Title: Carotene diol

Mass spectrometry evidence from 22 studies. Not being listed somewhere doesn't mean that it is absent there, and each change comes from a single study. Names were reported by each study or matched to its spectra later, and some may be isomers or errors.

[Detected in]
* blood plasma (Homo sapiens) [9 studies]
* blood plasma (Mus musculus) [3 studies]
* feces (Homo sapiens) [2 studies]
* colon contents (Mus musculus) [2 studies]
* cecal contents (Mus musculus) [2 studies]
* edible part (Capsicum annuum) [1 study]
* edible part (Daucus carota) [1 study]
* edible part (Lactuca sativa) [1 study]
* feces (Mus musculus) [1 study]
* blood plasma (Mus musculus with Plasmodium chabaudi) [1 study]
* cecum (Mus musculus with Escherichia coli) [1 study]
* cecum (Mus musculus) [1 study]
* heart (Mus musculus) [1 study]
* stomach contents (Mus musculus) [1 study]
* proximal small intestine contents (Mus musculus) [1 study]
* mid small intestine contents (Mus musculus) [1 study]
* distal small intestine contents (Mus musculus) [1 study]
* edible part (Ocimum basilicum) [1 study]
* rumen fluid (Ovis aries) [1 study]
* edible part (Solanum lycopersicum) [1 study]
* edible part (Spinacia oleracea) [1 study]
* edible part (Zea mays) [1 study]
* feces (microbial community with Homo sapiens) [1 study]

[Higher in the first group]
* EDTA blood plasma of 10-month-old male db/db mice vs EDTA blood plasma of 10-month-old male db/m mice | db/db diabetic vs db/m control, both at night (ZT17) | 1.9x (n=3)

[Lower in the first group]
* blood plasma of obese adults vs blood plasma of lean adults without neuropathy | obesity without neuropathy vs lean controls | 2.3x (n=43)
* blood plasma of obese adults vs blood plasma of lean adults without neuropathy | obese with neuropathy vs lean controls | 2.2x (n=43)
* plasma of female NZO/HILtJ mice | Plasmodium chabaudi infection vs uninfected | 1.7x (n=10)